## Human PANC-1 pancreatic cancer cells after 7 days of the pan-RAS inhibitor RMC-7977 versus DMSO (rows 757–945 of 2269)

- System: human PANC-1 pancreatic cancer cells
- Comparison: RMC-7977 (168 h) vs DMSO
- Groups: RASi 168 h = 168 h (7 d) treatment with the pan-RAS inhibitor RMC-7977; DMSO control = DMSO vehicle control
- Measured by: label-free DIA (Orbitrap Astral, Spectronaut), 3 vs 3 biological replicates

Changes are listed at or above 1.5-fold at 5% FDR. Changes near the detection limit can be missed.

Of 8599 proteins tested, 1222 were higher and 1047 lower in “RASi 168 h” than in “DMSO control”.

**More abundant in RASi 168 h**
Stomatin (STOM): 2.2-fold, 3/3 agree, q=0.0009; Serine dehydratase-like (SDSL): 2.2-fold, 3/3 agree, q=0.0001; D-2-hydroxyglutarate dehydrogenase, mitochondrial (D2HGDH): 2.2-fold, 3/3 agree, q=4e-05; Large neutral amino acids transporter small subunit 1 (SLC7A5): 2.2-fold, 3/3 agree, q=0.0006; Synaptic vesicle membrane protein VAT-1 homolog (VAT1): 2.2-fold, 3/3 agree, q=9e-05; 2',3'-cyclic-nucleotide 3'-phosphodiesterase (CNP): 2.2-fold, 3/3 agree, q=1e-05; Tetratricopeptide repeat protein 33 (TTC33): 2.2-fold, 3/3 agree, q=0.0004; Neuroblastoma suppressor of tumorigenicity 1 (NBL1): 2.2-fold, 3/3 agree, q=0.0006; Ribosyldihydronicotinamide dehydrogenase [quinone] (NQO2): 2.2-fold, 3/3 agree, q=0.0002; Protein SYS1 homolog (SYS1): 2.2-fold, 3/3 agree, q=0.01.
Cholinephosphotransferase 1 (CHPT1): 2.2-fold, 3/3 agree, q=0.003; [Pyruvate dehydrogenase [acetyl-transferring]]-phosphatase 1, mitochondrial (PDP1): 2.2-fold, 3/3 agree, q=2e-05; Trimethyllysine dioxygenase, mitochondrial (TMLHE): 2.2-fold, 3/3 agree, q=0.0002; Signal peptide peptidase-like 2B (SPPL2B): 2.2-fold, 3/3 agree, q=0.003; Target of Myb1 membrane trafficking protein (TOM1): 2.2-fold, 3/3 agree, q=0.0001; Starch-binding domain-containing protein 1 (STBD1): 2.2-fold, 3/3 agree, q=7e-05; Band 4.1-like protein 1 (EPB41L1): 2.2-fold, 3/3 agree, q=0.007; NPC intracellular cholesterol transporter 2 (NPC2): 2.2-fold, 3/3 agree, q=3e-05; Cytochrome c oxidase subunit 7A2-like, mitochondrial (COX7A2L): 2.2-fold, 3/3 agree, q=0.0007; UDP-glucose 6-dehydrogenase (UGDH): 2.1-fold, 3/3 agree, q=0.0001.
Anoctamin-6 (ANO6): 2.1-fold, 3/3 agree, q=0.0001; Unconventional myosin-Ib (MYO1B): 2.1-fold, 3/3 agree, q=0.002; Neuronal pentraxin receptor (NPTXR): 2.1-fold, 3/3 agree, q=0.001; E3 ubiquitin-protein ligase NEDD4-like (NEDD4L): 2.1-fold, 3/3 agree, q=6e-05; Synaptopodin (SYNPO): 2.1-fold, 3/3 agree, q=0.001; Pro-adrenomedullin (ADM): 2.1-fold, 3/3 agree, q=0.0003; Phospholipid-transporting ATPase IH (ATP11A): 2.1-fold, 3/3 agree, q=0.0006; Hydroxymethylglutaryl-CoA lyase, mitochondrial (HMGCL): 2.1-fold, 3/3 agree, q=6e-05; Tetraspanin-9 (TSPAN9): 2.1-fold, 3/3 agree, q=0.006; AF4/FMR2 family member 2 (AFF2): 2.1-fold, 3/3 agree, q=0.005.
TBC1 domain family member 8B (TBC1D8B): 2.1-fold, 3/3 agree, q=0.003; Delta(3,5)-Delta(2,4)-dienoyl-CoA isomerase, mitochondrial (ECH1): 2.1-fold, 3/3 agree, q=9e-05; Dual specificity tyrosine-phosphorylation-regulated kinase 1B (DYRK1B): 2.1-fold, 3/3 agree, q=3e-05; NHS-like protein 3 (NHSL3): 2.1-fold, 3/3 agree, q=8e-05; Glutathione reductase, mitochondrial (GSR): 2.1-fold, 3/3 agree, q=0.008; NHL repeat-containing protein 3 (NHLRC3): 2.1-fold, 3/3 agree, q=0.008; H(+)/Cl(-) exchange transporter 7 (CLCN7): 2.1-fold, 3/3 agree, q=0.0003; Filamin-B (FLNB): 2.1-fold, 3/3 agree, q=5e-05; GDP-mannose 4,6 dehydratase (GMDS): 2.1-fold, 3/3 agree, q=0.0007; Solute carrier family 49 member 4 (SLC49A4): 2.1-fold, 3/3 agree, q=0.002.
Medium-chain specific acyl-CoA dehydrogenase, mitochondrial (ACADM): 2.1-fold, 3/3 agree, q=7e-05; NADH-ubiquinone oxidoreductase chain 4 (MT-ND4): 2.1-fold, 3/3 agree, q=5e-05; F-box only protein 10 (FBXO10): 2.1-fold, 3/3 agree, q=0.0003; Retinoic acid-induced protein 3 (GPRC5A): 2.1-fold, 3/3 agree, q=0.0004; Glucose-6-phosphate 1-dehydrogenase (G6PD): 2.1-fold, 3/3 agree, q=6e-05; V-type immunoglobulin domain-containing suppressor of T-cell activation (VSIR): 2.1-fold, 3/3 agree, q=0.003; Rab11 family-interacting protein 1 (RAB11FIP1): 2.1-fold, 3/3 agree, q=0.0001; NADH dehydrogenase [ubiquinone] 1 alpha subcomplex subunit 7 (NDUFA7): 2.1-fold, 3/3 agree, q=0.02; N-acetylglucosamine-6-sulfatase (GNS): 2.1-fold, 3/3 agree, q=0.0003; Protein Shroom3 (SHROOM3): 2.1-fold, 3/3 agree, q=0.01.
Protein 4.1 (EPB41): 2.1-fold, 3/3 agree, q=0.0006; Succinyl-CoA:glutarate CoA-transferase (SUGCT): 2.1-fold, 3/3 agree, q=0.003; Methylcrotonoyl-CoA carboxylase subunit alpha, mitochondrial (MCCC1): 2.1-fold, 3/3 agree, q=0.0004; HLA class I histocompatibility antigen, B alpha chain (HLA-B): 2.1-fold, 3/3 agree, q=5e-05; FYVE and coiled-coil domain-containing protein 1 (FYCO1): 2.1-fold, 3/3 agree, q=0.0001; Integrin beta-3 (ITGB3): 2.1-fold, 3/3 agree, q=0.0009; Protein disulfide-isomerase A5 (PDIA5): 2.1-fold, 3/3 agree, q=0.0002; Cytochrome c oxidase subunit 2 (MT-CO2): 2.1-fold, 3/3 agree, q=0.002; Embigin (EMB): 2.1-fold, 3/3 agree, q=0.001; 5'-AMP-activated protein kinase subunit beta-2 (PRKAB2): 2.1-fold, 3/3 agree, q=0.001.
Coiled-coil domain-containing protein 126 (CCDC126): 2.1-fold, 3/3 agree, q=0.002; Carboxypeptidase Q (CPQ): 2.1-fold, 3/3 agree, q=0.01; 2-iminobutanoate/2-iminopropanoate deaminase (RIDA): 2.1-fold, 3/3 agree, q=0.001; Fructosamine-3-kinase (FN3K): 2.1-fold, 3/3 agree, q=0.0002; NEDD4 family-interacting protein 1 (NDFIP1): 2.1-fold, 3/3 agree, q=0.0005; Cysteine desulfurase (NFS1): 2.1-fold, 3/3 agree, q=3e-05; Sorbin and SH3 domain-containing protein 1 (SORBS1): 2.1-fold, 3/3 agree, q=0.0001; Peroxisomal bifunctional enzyme (EHHADH): 2.1-fold, 3/3 agree, q=4e-05; Insulin-like growth factor-binding protein 2 (IGFBP2): 2.1-fold, 3/3 agree, q=0.0004; Peroxiredoxin-like 2A (PRXL2A): 2.1-fold, 3/3 agree, q=0.0001.
Leukemia inhibitory factor receptor (LIFR): 2.1-fold, 3/3 agree, q=0.004; Lysosomal alpha-glucosidase (GAA): 2-fold, 3/3 agree, q=0.0003; Metaxin-2 (MTX2): 2-fold, 3/3 agree, q=0.006; Isoaspartyl peptidase/L-asparaginase (ASRGL1): 2-fold, 3/3 agree, q=5e-05; Carbohydrate deacetylase (YDJC): 2-fold, 3/3 agree, q=0.0009; Protein S100-A13 (S100A13): 2-fold, 3/3 agree, q=8e-05; Kelch-like protein 13 (KLHL13): 2-fold, 3/3 agree, q=0.005; Ras-related protein Rab-26 (RAB26): 2-fold, 3/3 agree, q=0.007; Cathepsin D (CTSD): 2-fold, 3/3 agree, q=0.0002; Acid ceramidase (ASAH1): 2-fold, 3/3 agree, q=0.03.
TSC22 domain family protein 3 (TSC22D3): 2-fold, 3/3 agree, q=0.003; Tubulin-specific chaperone cofactor E-like protein (TBCEL): 2-fold, 3/3 agree, q=8e-05; 3-oxoacyl-[acyl-carrier-protein] reductase (CBR4): 2-fold, 3/3 agree, q=0.0006; MICOS complex subunit MIC27 (APOOL): 2-fold, 3/3 agree, q=0.01; Keratin, type II cytoskeletal 8 (KRT8): 2-fold, 3/3 agree, q=0.003; Rho guanine nucleotide exchange factor 12 (ARHGEF12): 2-fold, 3/3 agree, q=0.0001; LYR motif-containing protein 2 (LYRM2): 2-fold, 3/3 agree, q=0.0001; Cbp/p300-interacting transactivator 4 (CITED4): 2-fold, 3/3 agree, q=0.01; Apoptosis-associated speck-like protein containing a CARD (PYCARD): 2-fold, 3/3 agree, q=7e-05; Isochorismatase domain-containing protein 2 (ISOC2): 2-fold, 3/3 agree, q=0.002.
Myeloid-associated differentiation marker (MYADM): 2-fold, 3/3 agree, q=4e-05; Tricarboxylate transport protein, mitochondrial (SLC25A1): 2-fold, 3/3 agree, q=0.0004; F-box/LRR-repeat protein 15 (FBXL15): 2-fold, 3/3 agree, q=0.003; Cell adhesion molecule-related/down-regulated by oncogenes (CDON): 2-fold, 3/3 agree, q=0.01; Lathosterol oxidase (SC5D): 2-fold, 3/3 agree, q=0.002.

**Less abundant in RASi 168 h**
Protein spire homolog 1 (SPIRE1): 2-fold, 3/3 agree, q=6e-05; Probable JmjC domain-containing histone demethylation protein 2C (JMJD1C): 2-fold, 3/3 agree, q=0.0002; E3 ubiquitin-protein ligase FANCL (FANCL): 2-fold, 3/3 agree, q=0.005; DNA-directed RNA polymerase III subunit RPC3 (POLR3C): 2-fold, 3/3 agree, q=3e-05; Tumor necrosis factor receptor superfamily member 1A (TNFRSF1A): 2-fold, 3/3 agree, q=0.003; Protein Jade-1 (JADE1): 2-fold, 3/3 agree, q=0.005; Nuclear GTPase SLIP-GC (NUGGC): 2-fold, 3/3 agree, q=0.0005; H/ACA ribonucleoprotein complex non-core subunit NAF1 (NAF1): 2-fold, 3/3 agree, q=0.0005; TATA box-binding protein-associated factor RNA polymerase I subunit B (TAF1B): 2-fold, 3/3 agree, q=0.01; Influenza virus NS1A-binding protein (IVNS1ABP): 2-fold, 3/3 agree, q=0.003; E3 ubiquitin-protein ligase SH3RF1 (SH3RF1): 2-fold, 3/3 agree, q=0.001.
Deoxyhypusine synthase (DHPS): 2-fold, 3/3 agree, q=0.0002; Ephrin type-B receptor 2 (EPHB2): 2-fold, 3/3 agree, q=0.0003; Collagen alpha-3(VI) chain (COL6A3): 2-fold, 3/3 agree, q=0.01; Chromatin assembly factor 1 subunit B (CHAF1B): 2-fold, 3/3 agree, q=0.0001; Zinc finger MYND domain-containing protein 11 (ZMYND11): 2-fold, 3/3 agree, q=0.0007; Serine/threonine-protein kinase Nek4 (NEK4): 2-fold, 3/3 agree, q=0.003; Leukocyte receptor cluster member 1 (LENG1): 2-fold, 3/3 agree, q=5e-05; Protein cramped-like (CRAMP1): 2-fold, 3/3 agree, q=0.03; Kinesin-like protein KIF20A (KIF20A): 2-fold, 3/3 agree, q=0.0001; Beta-glucuronidase (GUSB): 2-fold, 3/3 agree, q=0.0002; DNA topoisomerase 2-binding protein 1 (TOPBP1): 2-fold, 3/3 agree, q=0.0002.
DNA-directed primase/polymerase protein (PRIMPOL): 2-fold, 3/3 agree, q=0.0008; Thymidylate synthase (TYMS): 2-fold, 3/3 agree, q=9e-05; Polypyrimidine tract-binding protein 2 (PTBP2): 2-fold, 3/3 agree, q=0.0001; Cytoplasmic tRNA 2-thiolation protein 1 (CTU1): 2-fold, 3/3 agree, q=0.0007; LIX1-like protein (LIX1L): 2-fold, 3/3 agree, q=0.0006; Krueppel-like factor 16 (KLF16): 2-fold, 3/3 agree, q=8e-05; PX domain-containing protein kinase-like protein (PXK): 2-fold, 3/3 agree, q=0.0004; DNA polymerase delta catalytic subunit (POLD1): 2-fold, 3/3 agree, q=4e-05; Kinesin-like protein KIF23 (KIF23): 1.9-fold, 3/3 agree, q=7e-05; Endoglin (ENG): 1.9-fold, 3/3 agree, q=0.002; Zinc finger protein 507 (ZNF507): 1.9-fold, 3/3 agree, q=0.0005.
E3 ubiquitin-protein ligase MSL2 (MSL2): 1.9-fold, 3/3 agree, q=0.001; N-acetyltransferase ESCO2 (ESCO2): 1.9-fold, 3/3 agree, q=0.005; Iduronate 2-sulfatase (IDS): 1.9-fold, 3/3 agree, q=0.004; TNF receptor-associated factor 1 (TRAF1): 1.9-fold, 3/3 agree, q=0.004; Leucine-rich repeat and fibronectin type III domain-containing protein 1 (LRFN1): 1.9-fold, 3/3 agree, q=0.0005; Cell division cycle-associated protein 3 (CDCA3): 1.9-fold, 3/3 agree, q=0.0001; Protein regulator of cytokinesis 1 (PRC1): 1.9-fold, 3/3 agree, q=0.0002; Zinc finger MYM-type protein 1 (ZMYM1): 1.9-fold, 3/3 agree, q=7e-05; Activin receptor type-1 (ACVR1): 1.9-fold, 3/3 agree, q=0.01; Histone H1.4 (H1-4): 1.9-fold, 3/3 agree, q=0.0001; CD109 antigen (CD109): 1.9-fold, 3/3 agree, q=2e-05.
DNA-directed RNA polymerase III subunit RPC1 (POLR3A): 1.9-fold, 3/3 agree, q=0.0001; Protein LTO1 homolog (LTO1): 1.9-fold, 3/3 agree, q=0.0009; Retroelement silencing factor 1 (RESF1): 1.9-fold, 3/3 agree, q=0.02; Ubiquitin carboxyl-terminal hydrolase 36 (USP36): 1.9-fold, 3/3 agree, q=0.0004; RNA exonuclease 1 homolog (REXO1): 1.9-fold, 3/3 agree, q=0.003; Chromosome transmission fidelity protein 18 homolog (CHTF18): 1.9-fold, 3/3 agree, q=0.0001; Lysine-specific demethylase 2A (KDM2A): 1.9-fold, 3/3 agree, q=0.0001; Protein MIS12 homolog (MIS12): 1.9-fold, 3/3 agree, q=0.0003; Serine/threonine-protein phosphatase 4 regulatory subunit 4 (PPP4R4): 1.9-fold, 3/3 agree, q=0.0002; Protein ELFN1 (ELFN1): 1.9-fold, 3/3 agree, q=0.002; Protein diaphanous homolog 3 (DIAPH3): 1.9-fold, 3/3 agree, q=0.002.
Transcription factor Sp2 (SP2): 1.9-fold, 3/3 agree, q=0.002; Serum response factor-binding protein 1 (SRFBP1): 1.9-fold, 3/3 agree, q=4e-05; NHS-like protein 1 (NHSL1): 1.9-fold, 3/3 agree, q=0.0001; Protein lin-54 homolog (LIN54): 1.9-fold, 3/3 agree, q=0.0003; Calmin (CLMN): 1.9-fold, 3/3 agree, q=0.0002; DET1- and DDB1-associated protein 1 (DDA1): 1.9-fold, 3/3 agree, q=0.0001; Little elongation complex subunit 2 (ICE2): 1.9-fold, 3/3 agree, q=0.0004; TRPM8 channel-associated factor 2 (TCAF2): 1.9-fold, 3/3 agree, q=0.0005; DNA replication complex GINS protein PSF1 (GINS1): 1.9-fold, 3/3 agree, q=0.001; rRNA-processing protein UTP23 homolog (UTP23): 1.9-fold, 3/3 agree, q=0.001; Histone acetyltransferase KAT2A (KAT2A): 1.9-fold, 3/3 agree, q=0.006.
RING finger protein 37 (UBOX5): 1.9-fold, 3/3 agree, q=0.002; ADP-ribosylation factor-like protein 4C (ARL4C): 1.9-fold, 3/3 agree, q=0.0005; Metalloreductase STEAP3 (STEAP3): 1.9-fold, 3/3 agree, q=0.0006; UBX domain-containing protein 8 (UBXN8): 1.9-fold, 3/3 agree, q=0.002; Protein MMS22-like (MMS22L): 1.9-fold, 3/3 agree, q=0.0003; HAUS augmin-like complex subunit 5 (HAUS5): 1.9-fold, 3/3 agree, q=0.0006; Rotatin (RTTN): 1.9-fold, 3/3 agree, q=0.006; Asparagine synthetase [glutamine-hydrolyzing] (ASNS): 1.9-fold, 3/3 agree, q=0.0003; Dihydrofolate reductase (DHFR): 1.9-fold, 3/3 agree, q=0.0003; Meiotic nuclear division protein 1 homolog (MND1): 1.9-fold, 3/3 agree, q=0.003; Major centromere autoantigen B (CENPB): 1.9-fold, 3/3 agree, q=0.0001.
Probable fibrosin-1 (FBRS): 1.9-fold, 3/3 agree, q=0.006; Protein fem-1 homolog A (FEM1A): 1.9-fold, 3/3 agree, q=0.02; DNA-directed RNA polymerase III subunit RPC6 (POLR3F): 1.9-fold, 3/3 agree, q=0.0001; Zinc finger protein 460 (ZNF460): 1.9-fold, 3/3 agree, q=0.0003; Mediator of DNA damage checkpoint protein 1 (MDC1): 1.9-fold, 3/3 agree, q=5e-05; WD repeat and FYVE domain-containing protein 2 (WDFY2): 1.9-fold, 3/3 agree, q=0.02; Lipoyl amidotransferase LIPT1, mitochondrial (LIPT1): 1.9-fold, 3/3 agree, q=0.05; Uridine-cytidine kinase 2 (UCK2): 1.9-fold, 3/3 agree, q=0.0001; Kinetochore protein Nuf2 (NUF2): 1.9-fold, 3/3 agree, q=0.0002; Sacsin (SACS): 1.9-fold, 3/3 agree, q=0.0009; Condensin-2 complex subunit G2 (NCAPG2): 1.9-fold, 3/3 agree, q=0.0001.
Mastermind-like protein 1 (MAML1): 1.9-fold, 3/3 agree, q=0.002; UPF0690 protein C1orf52 (C1orf52): 1.9-fold, 3/3 agree, q=0.0005; Selenoprotein H (SELENOH): 1.9-fold, 3/3 agree, q=0.0009; Centrosome and spindle pole-associated protein 1 (CSPP1): 1.9-fold, 3/3 agree, q=0.005; Fidgetin (FIGN): 1.9-fold, 2/2 agree, q=0.03; Myb-binding protein 1A (MYBBP1A): 1.9-fold, 3/3 agree, q=0.0001.